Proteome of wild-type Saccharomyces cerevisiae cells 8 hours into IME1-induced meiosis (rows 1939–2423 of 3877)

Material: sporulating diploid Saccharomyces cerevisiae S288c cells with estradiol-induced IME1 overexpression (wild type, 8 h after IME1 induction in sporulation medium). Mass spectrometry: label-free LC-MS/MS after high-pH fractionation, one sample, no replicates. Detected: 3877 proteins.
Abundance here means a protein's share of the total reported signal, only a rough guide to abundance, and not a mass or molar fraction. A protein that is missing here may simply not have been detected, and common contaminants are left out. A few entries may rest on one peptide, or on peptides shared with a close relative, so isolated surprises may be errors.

Gene	Accession	Protein	Amount (ppm)
IRR1	P40541	Cohesin subunit SCC3	23
YER152C	P10356	Uncharacterized protein YER152C	23
CDS1	P38221	Phosphatidate cytidylyltransferase	23
YKL107W	P34251	Uncharacterized oxidoreductase YKL107W	22
NOG2	P53742	Nucleolar GTP-binding protein 2	22
COQ4	O13525	Ubiquinone biosynthesis protein COQ4, mitochondrial	22
SPB4	P25808	ATP-dependent rRNA helicase SPB4	22
ELG1	Q12050	Telomere length regulation protein ELG1	22
MDV1	P47025	Mitochondrial division protein 1	22
VPS53	P47061	Vacuolar protein sorting-associated protein 53	22
VPS29	P38759	Vacuolar protein sorting-associated protein 29	22
YJL133C-A	Q3E7A3	Uncharacterized protein YJL133C-A	22
RRP3	P38712	ATP-dependent rRNA helicase RRP3	22
SEN54	Q02825	tRNA-splicing endonuclease subunit SEN54	22
TOR2	P32600	Serine/threonine-protein kinase TOR2	22
ATG1	P53104	Serine/threonine-protein kinase ATG1	22
RRP6	Q12149	Exosome complex exonuclease RRP6	22
COG4	Q06096	Conserved oligomeric Golgi complex subunit 4	22
MLP2	P40457	Protein MLP2	22
TRR2	P38816	Thioredoxin reductase 2, mitochondrial	22
HST2	P53686	NAD-dependent protein deacetylase HST2	22
SDH3	P33421	Succinate dehydrogenase [ubiquinone] cytochrome b subunit, mitochondrial	22
IRA2	P19158	Inhibitory regulator protein IRA2	22
NOP9	P47077	Nucleolar protein 9	22
ARP4	P80428	Actin-related protein 4	22
ICP55	P40051	Intermediate cleaving peptidase 55	22
MIA40	P36046	Mitochondrial intermembrane space import and assembly protein 40	22
ERJ5	P43613	ER-localized J domain-containing protein 5	22
ADA2	Q02336	SAGA complex subunit ADA2	22
SDH5	Q08230	Succinate dehydrogenase assembly factor 2, mitochondrial	22
PET112	P33893	Glutamyl-tRNA(Gln) amidotransferase subunit B, mitochondrial	22
PRP19	P32523	Pre-mRNA-processing factor 19	22
IPI3	P53877	Pre-rRNA-processing protein IPI3	22
PSK1	P31374	Serine/threonine-protein kinase PSK1	22
YNR040W	P53736	Uncharacterized protein YNR040W	22
TFB3	Q03290	RNA polymerase II transcription factor B subunit 3	22
ABD1	P32783	mRNA cap guanine-N(7) methyltransferase	22
ISU1	Q03020	Iron sulfur cluster assembly protein 1, mitochondrial	22
SNO1	Q03144	Pyridoxal 5'-phosphate synthase subunit SNO1	22
NOC3	Q07896	Nucleolar complex-associated protein 3	21
EMC2	P47133	ER membrane protein complex subunit 2	21
JEN1	P36035	Carboxylic acid transporter protein homolog	21
NUP85	P46673	Nucleoporin NUP85	21
CCC1	P47818	Protein CCC1	21
ERG3	P32353	Delta(7)-sterol 5(6)-desaturase ERG3	21
RPC53	P25441	DNA-directed RNA polymerase III subunit RPC4	21
RXT2	P38255	Transcriptional regulatory protein RXT2	21
RSC9	Q03124	Chromatin structure-remodeling complex subunit RSC9	21
TCB2	P48231	Tricalbin-2	21
KSP1	P38691	Serine/threonine-protein kinase KSP1	21
RTT106	P40161	Histone chaperone RTT106	21
FZO1	P38297	Mitofusin FZO1	21
IMH1	Q06704	Golgin IMH1	21
FBP26	P32604	Fructose-2,6-bisphosphatase	21
YHR097C	P38809	Uncharacterized protein YHR097C	21
RPB11	P38902	DNA-directed RNA polymerase II subunit RPB11	21
BOI2	P39969	BEM1-interacting protein 2	21
HUB1	Q6Q546	Ubiquitin-like modifier HUB1	21
WHI2	P12611	Growth regulation protein	21
MDM35	O60200	Mitochondrial distribution and morphology protein 35	21
CFT1	Q06632	Protein CFT1	21
HPR1	P17629	THO complex subunit HPR1	21
MRM1	P25270	rRNA methyltransferase 1, mitochondrial	21
SEG1	Q04279	Eisosome protein SEG1	21
TRM9	P49957	tRNA (carboxymethyluridine(34)-5-O)-methyltransferase	21
SIR2	P06700	NAD-dependent histone deacetylase SIR2	21
GID8	P40208	GID complex subunit 8	21
SED5	Q01590	Integral membrane protein SED5	21
BRE1	Q07457	E3 ubiquitin-protein ligase BRE1	21
CRD1	Q07560	Cardiolipin synthase (CMP-forming)	21
MRPL40	P36534	Large ribosomal subunit protein uL24m	21
GYL1	Q04322	Probable GTPase-activating protein GYL1	21
RMD9	P53140	RNA-binding protein RMD9, mitochondrial	21
ISM1	P48526	Isoleucine--tRNA ligase, mitochondrial	21
RMT2	Q03305	Protein arginine N-methyltransferase 2	21
SMC4	Q12267	Structural maintenance of chromosomes protein 4	21
HOC1	P47124	Putative glycosyltransferase HOC1	21
ATP6	P00854	ATP synthase subunit a	21
YGR017W	P53210	Uncharacterized protein YGR017W	21
PRP28	P23394	Pre-mRNA-splicing ATP-dependent RNA helicase PRP28	21
PFF1	P38244	Vacuolar membrane protease	21
KOG1	P38873	Target of rapamycin complex 1 subunit KOG1	21
MUM2	P38236	Protein MUM2	21
SNC2	P33328	Synaptobrevin homolog 2	21
NOB1	Q08444	20S-pre-rRNA D-site endonuclease NOB1	20
UTP5	Q04177	U3 small nucleolar RNA-associated protein 5	20
FMP45	Q07651	SUR7 family protein FMP45	20
YNL194C	P40169	Uncharacterized plasma membrane protein YNL194C	20
SWI6	P09959	Regulatory protein SWI6	20
RIX1	P38883	Pre-rRNA-processing protein RIX1	20
TFC7	Q12415	Transcription factor tau 55 kDa subunit	20
NCR1	Q12200	NPC intracellular sterol transporter 1-related protein 1	20
RGP1	P16664	Guanine nucleotide exchange factor subunit RGP1	20
RTC4	P53850	Restriction of telomere capping protein 4	20
PKP1	P40530	[Pyruvate dehydrogenase (acetyl-transferring)] kinase 1, mitochondrial	20
EMP46	Q12396	Protein EMP46	20
GRX8	Q05926	Glutaredoxin-8	20
MAM3	Q12296	Protein MAM3	20
MST1	P07236	Threonine--tRNA ligase, mitochondrial	20
VPS33	P20795	Vacuolar protein sorting-associated protein 33	20
PBA1	Q05778	Proteasome chaperone 1	20
TRM11	Q12463	tRNA (guanine(10)-N(2))-methyltransferase	20
RKM1	Q08961	Ribosomal lysine N-methyltransferase 1	20
ENP1	P38333	Essential nuclear protein 1	20
SWI1	P09547	SWI/SNF chromatin-remodeling complex subunit SWI1	20
YLR177W	Q06251	Uncharacterized protein YLR177W	20
HCS1	P34243	DNA polymerase alpha-associated DNA helicase A	20
HIS2	P38635	Histidinol-phosphatase	20
SHE4	P51534	SWI5-dependent HO expression protein 4	20
RIC1	P40395	Guanine nucleotide exchange factor subunit RIC1	20
UBX2	Q04228	UBX domain-containing protein 2	20
SNZ2	P53824	Probable pyridoxal 5'-phosphate synthase subunit SNZ2	20
GRX4	P32642	Monothiol glutaredoxin-4	20
TTI1	P36097	TEL2-interacting protein 1	20
KRI1	P42846	Protein KRI1	20
VIR1	P53185	Protein virilizer	20
YTA7	P40340	ATPase histone chaperone YTA7	20
SAM37	P50110	Sorting assembly machinery 37 kDa subunit	20
ISW2	Q08773	ISWI chromatin-remodeling complex ATPase ISW2	20
NTA1	P40354	Protein N-terminal amidase	20
RRP43	P25359	Exosome complex component RRP43	19
AST2	P39945	Protein AST2	19
NPA3	P47122	GPN-loop GTPase 1	19
RTS1	P38903	Serine/threonine-protein phosphatase 2A 56 kDa regulatory subunit delta isoform	19
TUB4	P53378	Tubulin gamma chain	19
PAI3	P01094	Protease A inhibitor 3	19
YDR239C	Q03780	Uncharacterized protein YDR239C	19
SMY1	P32364	Kinesin-related protein SMY1	19
VID22	Q05934	Vacuolar import and degradation protein 22	19
SEC3	P33332	Exocyst complex component SEC3	19
SYO1	Q07395	Synchronized import protein 1	19
ATH1	P48016	Periplasmic acid trehalase ATH1	19
NUS1	Q12063	Dehydrodolichyl diphosphate synthase complex subunit NUS1	19
PDR1	P12383	Transcription factor PDR1	19
EBP2	P36049	rRNA-processing protein EBP2	19
CFT2	Q12102	Cleavage factor two protein 2	19
EAF3	Q12432	Chromatin modification-related protein EAF3	19
TRM2	P33753	tRNA (uracil(54)-C(5))-methyltransferase	19
RRP1	P35178	Ribosomal RNA-processing protein 1	19
SUM1	P46676	Suppressor of mar1-1 protein	19
NEO1	P40527	Phospholipid-transporting ATPase NEO1	19
HSM3	P38348	DNA mismatch repair protein HSM3	19
GYP6	P32806	GTPase-activating protein GYP6	19
CKS1	P20486	Cyclin-dependent kinases regulatory subunit	19
PCC1	Q3E833	EKC/KEOPS complex subunit PCC1	19
YGL041W-A	P0C5N3	Uncharacterized protein YGL041W-A, mitochondrial	19
FKS3	Q04952	1,3-beta-glucan synthase component FKS3	19
TEL1	P38110	Serine/threonine-protein kinase TEL1	19
GIS2	P53849	Zinc finger protein GIS2	19
ROD1	Q02805	Protein ROD1	19
MDS3	P53094	Negative regulator of sporulation MDS3	19
YLR001C	Q07895	FAS1 domain-containing protein YLR001C	19
MRPS17	Q03246	Small ribosomal subunit protein uS17m	19
STU2	P46675	Protein STU2	19
YMR1	P47147	Phosphoinositide 3-phosphatase	19
GYP5	Q12344	GTPase-activating protein GYP5	19
MSW1	P04803	Tryptophan--tRNA ligase, mitochondrial	19
RTC5	Q12108	Restriction of telomere capping protein 5	19
MEF2	P39677	Ribosome-releasing factor 2, mitochondrial	19
APL4	Q12028	AP-1 complex subunit gamma-1	18
VID28	P40547	GID complex subunit 5	18
AGE2	P40529	ADP-ribosylation factor GTPase-activating protein effector protein 2	18
RCL1	Q08096	rRNA processing protein RCL1	18
ERV1	P27882	Mitochondrial FAD-linked sulfhydryl oxidase ERV1	18
NPR1	P22211	Nitrogen permease reactivator protein	18
ENT1	Q12518	Epsin-1	18
DDP1	Q99321	Diphosphoinositol polyphosphate phosphohydrolase DDP1	18
RAD53	P22216	Serine/threonine-protein kinase RAD53	18
PTC5	Q12511	[Pyruvate dehydrogenase [acetyl-transferring]]-phosphatase 1, mitochondrial	18
UTP30	P36144	Ribosome biogenesis protein UTP30	18
PAN2	P53010	PAN2-PAN3 deadenylation complex catalytic subunit PAN2	18
VPS75	P53853	Vacuolar protein sorting-associated protein 75	18
HPM1	P40481	Histidine protein methyltransferase 1	18
MEK1	P24719	Meiosis-specific serine/threonine-protein kinase MEK1	18
PRI1	P10363	DNA primase small subunit	18
PEX3	P28795	Peroxisomal biogenesis factor 3	18
SRT1	Q03175	Dehydrodolichyl diphosphate synthase complex subunit SRT1	18
PET8	P38921	Putative mitochondrial carrier protein PET8	18
ATM1	P40416	Iron-sulfur clusters transporter ATM1, mitochondrial	18
TCD1	P38756	tRNA threonylcarbamoyladenosine dehydratase 1	18
YRB2	P40517	Ran-specific GTPase-activating protein 2	18
EGH1	P40566	Ergosteryl-beta-glucosidase	18
HOP2	P53187	Homologous-pairing protein 2	18
SCY1	P53009	Protein kinase-like protein SCY1	18
MSF1	P08425	Phenylalanine--tRNA ligase, mitochondrial	18
BEM4	P39011	GTPase-GDP dissociation stimulator BEM4	18
GCD14	P46959	tRNA (adenine(58)-N(1))-methyltransferase catalytic subunit TRM61	18
ATG45	P40543	Autophagy receptor ATG45	18
LOS1	P33418	Exportin-T	18
CAF20	P12962	Cap-associated protein CAF20	18
UTP14	Q04500	U3 small nucleolar RNA-associated protein 14	18
SDA1	P53313	Protein SDA1	18
MZM1	Q03429	Mitochondrial zinc maintenance protein 1, mitochondrial	18
AIM18	P38884	Altered inheritance of mitochondria protein 18, mitochondrial	18
YJL045W	P47052	Succinate dehydrogenase [ubiquinone] flavoprotein subunit 2, mitochondrial	18
YLR287C	Q05881	Uncharacterized protein YLR287C	18
FTR1	P40088	Plasma membrane iron permease	17
CST6	P40535	ATF/CREB activator 2	17
PPM1	Q04081	Leucine carboxyl methyltransferase 1	17
CUE4	Q04201	CUE domain-containing protein CUE4	17
DIM1	P41819	Dimethyladenosine transferase	17
RPL24B	P24000	Large ribosomal subunit protein eL24B	17
SEC6	P32844	Exocyst complex component SEC6	17
PEX27	Q08580	Peroxisomal membrane protein PEX27	17
MCP2	Q06567	ABC1 family protein MCP2	17
ATG20	Q07528	Autophagy-related protein 20	17
RPC37	P36121	DNA-directed RNA polymerase III subunit RPC5	17
EFM5	P53200	Protein-lysine N-methyltransferase EFM5	17
BIM1	P40013	Protein BIM1	17
APL2	P36000	AP-1 complex subunit beta-1	17
RAT1	Q02792	5'-3' exoribonuclease 2	17
UBX7	P38349	UBX domain-containing protein 7	17
PFD1	P46988	Prefoldin subunit 1	17
ARO10	Q06408	Transaminated amino acid decarboxylase	17
SCJ1	P25303	DnaJ-related protein SCJ1	17
YPR089W	O13585	Dilute domain-containing protein YPR089W	17
SED4	P25365	Putative guanine nucleotide-exchange factor SED4	17
DPH6	Q12429	Diphthine--ammonia ligase	17
CAC2	Q04199	Chromatin assembly factor 1 subunit B	17
REH1	Q06709	Cytoplasmic 60S subunit biogenesis factor REH1	17
TEL2	P53038	Telomere length regulation protein TEL2	17
YCH1	P42937	CDC25-like phosphatase YCH1	17
NOP6	Q07623	Nucleolar protein 6	17
MPD2	Q99316	Protein disulfide isomerase MPD2	17
HDA2	Q06629	HDA1 complex subunit 2	17
RSC30	P38781	Chromatin structure-remodeling complex protein RSC30	17
SCC2	Q04002	Sister chromatid cohesion protein 2	17
DOT1	Q04089	Histone-lysine N-methyltransferase, H3 lysine-79 specific	17
ALT2	P52892	Inactive alanine aminotransferase	17
YGR117C	P53270	Uncharacterized protein YGR117C	17
HOT1	Q03213	High-osmolarity-induced transcription protein 1	17
SAP190	P36123	SIT4-associating protein SAP190	17
YTA6	P40328	Probable 26S proteasome subunit YTA6	17
ESL1	P40456	EST/SMG-like protein 1	17
NUP84	P52891	Nucleoporin NUP84	17
MMT2	Q08970	Mitochondrial metal transporter 2	17
RPC19	P28000	DNA-directed RNA polymerases I and III subunit RPAC2	17
AKL1	P38080	Serine/threonine-protein kinase AKL1	17
SIP5	P40210	Protein SIP5	17
BEM1	P29366	Bud emergence protein 1	16
YTH1	Q06102	mRNA 3'-end-processing protein YTH1	16
IMP4	P53941	U3 small nucleolar ribonucleoprotein protein IMP4	16
NTE1	Q04958	Lysophospholipase NTE1	16
SOK1	P40317	Protein SOK1	16
SYH1	Q02875	SMY2 homolog 2	16
APL3	P38065	AP-2 complex subunit alpha	16
MET2	P08465	Homoserine O-acetyltransferase	16
RSA4	P25382	Ribosome assembly protein 4	16
SNX3	Q08826	Sorting nexin-3	16
SLS1	P42900	Sigma-like sequence protein 1, mitochondrial	16
RPL13A	Q12690	Large ribosomal subunit protein eL13A	16
MRPL23	Q12487	Large ribosomal subunit protein uL13m	16
FZF1	P32805	Zinc finger protein FZF1	16
YKL069W	P36088	Free methionine-R-sulfoxide reductase	16
SNF5	P18480	SWI/SNF chromatin-remodeling complex subunit SNF5	16
MSE1	P48525	Glutamate--tRNA ligase, mitochondrial	16
GID7	P25569	GID complex subunit 7	16
FLC2	P39719	Flavin carrier protein 2	16
FUN30	P31380	ATP-dependent helicase FUN30	16
SPO24	Q3E752	Sporulation protein 24	16
TGL1	P34163	Sterol esterase TGL1	16
PEX1	P24004	Peroxisomal ATPase PEX1	16
GEM1	P39722	Mitochondrial Rho GTPase 1	16
GLO4	Q12320	Hydroxyacylglutathione hydrolase, mitochondrial	16
ARG8	P18544	Acetylornithine aminotransferase, mitochondrial	16
COX20	Q04935	Cytochrome c oxidase assembly protein COX20, mitochondrial	16
MAK16	P10962	Protein MAK16	16
MRPL9	P31334	Large ribosomal subunit protein uL3m	16
EXO70	P19658	Exocyst complex component EXO70	16
POP2	P39008	Poly(A) ribonuclease POP2	16
SMY2	P32909	Protein SMY2	16
NAS2	P40555	Probable 26S proteasome regulatory subunit p27	16
LAS17	Q12446	Proline-rich protein LAS17	16
FHL1	P39521	Pre-rRNA-processing protein FHL1	16
YHR122W	P38829	MIP18 family protein YHR122W	16
CEX1	Q12453	Cytoplasmic export protein 1	16
PXP2	P47148	Peroxisomal protein 2	16
MED6	P38782	Mediator of RNA polymerase II transcription subunit 6	16
AIM19	P40502	Altered inheritance of mitochondria protein 19, mitochondrial	16
NUP1	P20676	Nucleoporin NUP1	16
SFT2	P38166	Protein transport protein SFT2	16
STP22	P25604	Suppressor protein STP22 of temperature-sensitive alpha-factor receptor and arginine permease	16
STE11	P23561	Serine/threonine-protein kinase STE11	16
MSP1	P28737	Outer mitochondrial transmembrane helix translocase	16
ABZ1	P37254	Aminodeoxychorismate synthase	16
SRB4	P32569	Mediator of RNA polymerase II transcription subunit 17	16
IMP2	P46972	Mitochondrial inner membrane protease subunit 2	15
PHO84	P25297	Inorganic phosphate transporter PHO84	15
CCH1	P50077	Calcium-channel protein CCH1	15
YPS1	P32329	Aspartic proteinase 3	15
COA1	P40452	Cytochrome c oxidase assembly factor 1	15
RAV2	Q03956	Regulator of V-ATPase in vacuolar membrane protein 2	15
MPC54	Q08550	Meiotic plaque component protein 54	15
HAL5	P38970	Serine/threonine-protein kinase HAL5	15
PHO3	P24031	Constitutive acid phosphatase	15
TAZ1	Q06510	Tafazzin	15
YNL108C	P53929	Uncharacterized protein YNL108C	15
DMA2	P53924	E3 ubiquitin-protein ligase DMA2	15
YGR237C	P50089	Uncharacterized protein YGR237C	15
NMA2	P53204	Nicotinamide/nicotinic acid mononucleotide adenylyltransferase 2	15
RAS1	P01119	Ras-like protein 1	15
ROY1	Q04847	Non-SCF-type F-box protein ROY1	15
MRPL51	Q06090	Large ribosomal subunit protein mL43	15
PTP2	P29461	Tyrosine-protein phosphatase 2	15
POP6	P53218	Ribonucleases P/MRP protein subunit POP6	15
MIX17	Q03667	Mitochondrial intermembrane space cysteine motif-containing protein MIX17	15
SPO14	P36126	Phospholipase D1	15
AIM36	Q03798	Altered inheritance of mitochondria protein 36, mitochondrial	15
CLP1	Q08685	mRNA cleavage and polyadenylation factor CLP1	15
ISC1	P40015	Inositol phosphosphingolipids phospholipase C	15
YMR130W	Q04223	Uncharacterized protein YMR130W	15
NDJ1	Q12366	Non-disjunction protein 1	15
TRS23	Q03784	Trafficking protein particle complex subunit 23	15
NUP192	P47054	Nucleoporin NUP192	15
ZIM17	P42844	Mitochondrial protein import protein ZIM17	15
EXO84	P38261	Exocyst complex component EXO84	15
PBP2	P38151	PAB1-binding protein 2	15
JEM1	P40358	DnaJ-like chaperone JEM1	15
VPS17	P32913	Vacuolar protein sorting-associated protein 17	15
RNP1	P32385	Ribonucleoprotein 1	15
CWC2	Q12046	Pre-mRNA-splicing factor CWC2	15
ECM19	Q06011	Protein ECM19	15
CUL3	P53202	Cullin-3	15
TAO3	P40468	Cell morphogenesis protein PAG1	15
SCH9	P11792	Serine/threonine-protein kinase SCH9	15
HRB1	P38922	Serine/arginine (SR)-type shuttling mRNA binding protein HRB1	15
SMC2	P38989	Structural maintenance of chromosomes protein 2	15
DOS2	P54858	Protein DOS2	15
CCA1	P21269	CCA tRNA nucleotidyltransferase, mitochondrial	15
PEX28	P38848	Peroxisomal membrane protein PEX28	15
SHE2	P36068	SWI5-dependent HO expression protein 2	15
PAC10	P48363	Prefoldin subunit 3	15
COX9	P07255	Cytochrome c oxidase subunit 9, mitochondrial	15
ALG11	P53954	GDP-Man:Man(3)GlcNAc(2)-PP-Dol alpha-1,2-mannosyltransferase	15
CYC7	P00045	Cytochrome c isoform 2	15
NTH2	P35172	Probable trehalase	15
INP52	P50942	Polyphosphatidylinositol phosphatase INP52	15
AIF1	P52923	Apoptosis-inducing factor 1	15
PIH1	P38768	Protein interacting with Hsp90 1	15
SWR1	Q05471	Helicase SWR1	15
DET1	Q99288	Broad-range acid phosphatase DET1	15
BNI1	P41832	Protein BNI1	15
GPB1	Q08886	Guanine nucleotide-binding protein subunit beta 1	15
HSP33	Q08914	Probable glutathione-independent glyoxalase HSP33	14
PDR17	P53844	Phosphatidylinositol transfer protein PDR17	14
BIG1	P38813	Protein BIG1	14
YIP1	P53039	Protein transport protein YIP1	14
SIW14	P53965	Inositol diphosphatase SIW14	14
GCN5	Q03330	Histone acetyltransferase GCN5	14
TFA1	P36100	Transcription initiation factor IIE subunit alpha	14
PBP1	P53297	PAB1-binding protein 1	14
SSL1	Q04673	General transcription and DNA repair factor IIH subunit SSL1	14
PRP2	P20095	Pre-mRNA-splicing factor ATP-dependent RNA helicase-like protein PRP2	14
DPB4	Q04603	DNA polymerase epsilon subunit D	14
RLP24	Q07915	Ribosome biogenesis protein RLP24	14
IES5	P40060	Ino eighty subunit 5	14
PMT6	P42934	Dolichyl-phosphate-mannose--protein mannosyltransferase 6	14
TMA22	P47089	Translation machinery-associated protein 22	14
STB3	Q12427	Protein STB3	14
GPX1	P36014	Glutathione peroxidase-like peroxiredoxin 1	14
MRPL16	P38064	Large ribosomal subunit protein uL16m	14
DAP1	Q12091	Damage response protein 1	14
DNF1	P32660	Phospholipid-transporting ATPase DNF1	14
YFH7	P43591	ATP-dependent kinase YFH7	14
PLP2	Q12017	Phosducin-like protein 2	14
ARE2	P53629	Sterol O-acyltransferase 2	14
PHO92	Q06390	Methylated RNA-binding protein 1	14
SPE2	P21182	S-adenosylmethionine decarboxylase proenzyme	14
TRM12	Q04235	tRNA wybutosine-synthesizing protein 2	14
UTP6	Q02354	U3 small nucleolar RNA-associated protein 6	14
COQ6	P53318	Ubiquinone biosynthesis monooxygenase COQ6, mitochondrial	14
RRD1	P40454	Serine/threonine-protein phosphatase 2A activator 1	14
KSS1	P14681	Mitogen-activated protein kinase KSS1	14
MPS3	P47069	Spindle pole body assembly component MPS3	14
SNL1	P40548	HSP70 co-chaperone SNL1	14
EMP70	P32802	Transmembrane 9 superfamily member 1	14
DPH1	P40487	2-(3-amino-3-carboxypropyl)histidine synthase subunit 1	14
HAT2	P39984	Histone acetyltransferase type B subunit 2	14
MXR2	P25566	Peptide methionine sulfoxide reductase 2	14
YMR087W	Q04299	Probable ADP-ribose 1''-phosphate phosphatase YML087W	14
TFC1	P32367	Transcription factor tau 95 kDa subunit	14
SEC39	Q12745	Protein transport protein SEC39	14
BRE5	P53741	UBP3-associated protein BRE5	14
MTF2	P10849	Mitochondrial translation factor 2	14
VAC14	Q06708	Vacuole morphology and inheritance protein 14	14
ZIP1	P31111	Synaptonemal complex protein ZIP1	14
SLM5	P25345	Asparagine--tRNA ligase, mitochondrial	13
YJL016W	P47072	Uncharacterized protein YJL016W	13
SRC1	Q03707	Inner nuclear membrane protein SRC1	13
MTR3	P48240	Exosome complex component MTR3	13
LSO2	Q3E772	Protein LSO2	13
MPE1	P35728	Protein MPE1	13
SNX41	Q04053	Sorting nexin-41	13
ARF3	P40994	ADP-ribosylation factor 3	13
NAM2	P11325	Leucine--tRNA ligase, mitochondrial	13
ROM2	P51862	RHO1 GDP-GTP exchange protein 2	13
TSA2	Q04120	Peroxiredoxin TSA2	13
SAK1	P38990	SNF1-activating kinase 1	13
HSU1	Q12198	Homocysteine/cysteine synthase	13
MNN10	P50108	Probable alpha-1,6-mannosyltransferase MNN10	13
SMI1	P32566	Cell wall assembly regulator SMI1	13
LSM2	P38203	LSM complex subunit LSM2	13
RIM15	P43565	Serine/threonine-protein kinase RIM15	13
TFA2	P36145	Transcription initiation factor IIE subunit beta	13
CSF1	Q12150	Protein CSF1	13
SMC6	Q12749	Structural maintenance of chromosomes protein 6	13
HEM1	P09950	5-aminolevulinate synthase, mitochondrial	13
RAV1	P47104	Regulator of V-ATPase in vacuolar membrane protein 1	13
MTF1	P14908	Mitochondrial transcription factor 1	13
DIG1	Q03063	Down-regulator of invasive growth 1	13
NOP53	Q12080	Ribosome biogenesis protein NOP53	13
TSC13	Q99190	Very-long-chain enoyl-CoA reductase	13
PBP4	Q07362	Protein PBP4	13
ERG2	P32352	C-8 sterol isomerase ERG2	13
YLF2	P38746	Obg-like ATPase homolog	13
CMR1	Q12510	DNA damage-binding protein CMR1	13
SSK2	P53599	MAP kinase kinase kinase SSK2	13
UBP7	P40453	Ubiquitin carboxyl-terminal hydrolase 7	13
RRF1	P38771	Ribosome-recycling factor, mitochondrial	13
YHR127W	P38833	Uncharacterized protein YHR127W	13
NAT3	Q06504	N-terminal acetyltransferase B complex catalytic subunit NAT3	13
UTP23	Q12339	rRNA-processing protein UTP23	13
MET18	P40469	DNA repair/transcription protein MET18/MMS19	13
ECM25	P32525	Protein ECM25	13
SSO1	P32867	Protein SSO1	13
ATG13	Q06628	Autophagy-related protein 13	13
COX19	Q3E731	Cytochrome c oxidase assembly protein COX19	13
APS3	P47064	AP-3 complex subunit sigma	13
SWP82	P43554	SWI/SNF global transcription activator complex subunit SWP82	13
GON7	P46984	EKC/KEOPS complex subunit GON7	13
RIB2	Q12362	Bifunctional protein RIB2	13
OAF1	P39720	Oleate-activated transcription factor 1	13
SAC7	P17121	GTPase-activating protein SAC7	13
RTT107	P38850	Regulator of Ty1 transposition protein 107	13
DPB2	P24482	DNA polymerase epsilon subunit B	13
LAG2	Q92325	Cullin-associated NEDD8-dissociated protein 1 homolog	13
YGK1	P53144	5'-deoxynucleotidase YGK1	13
GIS1	Q03833	Transcriptional activator/repressor GIS1	13
VPS25	P47142	Vacuolar protein-sorting-associated protein 25	13
SCO2	P38072	Protein SCO2, mitochondrial	13
BIK1	P11709	Nuclear fusion protein BIK1	13
YOR238W	Q08634	Uncharacterized protein YOR238W	13
MRP10	O75012	Small ribosomal subunit protein mS37	13
FMP27	Q06179	Protein FMP27, mitochondrial	13
TAH11	P47112	Cell division cycle protein CDT1	13
FMS1	P50264	Polyamine oxidase FMS1	13
SWC4	P53201	SWR1-complex protein 4	13
DID4	P36108	DOA4-independent degradation protein 4	13
AIM32	Q04689	Altered inheritance of mitochondria protein 32	13
EFR3	Q03653	Protein EFR3	13
SOF1	P33750	Protein SOF1	13
ASM4	Q05166	Nucleoporin ASM4	13
SIP18	P50263	Protein SIP18	13
UTP25	P40498	U3 small nucleolar RNA-associated protein 25	13
MSY1	P48527	Tyrosine--tRNA ligase, mitochondrial	13
HEM25	Q07534	Mitochondrial glycine transporter	13
IGO2	Q9P305	mRNA stability protein IGO2	13
SRP14	P38985	Signal recognition particle subunit SRP14	13
CDC14	Q00684	Tyrosine-protein phosphatase CDC14	12
RAI1	P53063	Decapping nuclease RAI1	12
TOM6	P33448	Mitochondrial import receptor subunit TOM6	12
NOP10	Q6Q547	H/ACA ribonucleoprotein complex subunit NOP10	12
RSA3	Q05942	Ribosome assembly protein 3	12
SDH8	P38345	Succinate dehydrogenase assembly factor 4, mitochondrial	12
PET309	P32522	Mitochondrial COX1 translation regulator PET309	12
PRP46	Q12417	Pre-mRNA-splicing factor PRP46	12
PRP18	P33411	Pre-mRNA-splicing factor 18	12
SNP1	Q00916	U1 small nuclear ribonucleoprotein 70 kDa homolog	12
YPR114W	Q06107	Uncharacterized TLC domain-containing protein YPR114W	12
VPS71	Q03433	Vacuolar protein sorting-associated protein 71	12
DUS1	P53759	tRNA-dihydrouridine(16/17) synthase [NAD(P)(+)]	12
AVT3	P36062	Vacuolar amino acid transporter 3	12
FYV10	P40492	GID complex subunit 9	12
APL6	P46682	AP-3 complex subunit beta	12
SRP102	P36057	Signal recognition particle receptor subunit beta	12
IBA57	P47158	Iron-sulfur cluster assembly factor IBA57, mitochondrial	12
MUK1	Q02866	Protein MUK1	12
PTH2	P34222	Peptidyl-tRNA hydrolase 2	12
SCP1	Q08873	Transgelin	12
MSK1	P32048	Lysine--tRNA ligase, mitochondrial	12
CPD1	P53314	2',3'-cyclic-nucleotide 3'-phosphodiesterase	12
VTS1	Q08831	RNA-binding protein VTS1	12
FMT1	P32785	Methionyl-tRNA formyltransferase, mitochondrial	12
IES6	P32617	Chromatin-remodeling complex subunit IES6	12
ERP4	Q12450	Protein ERP4	12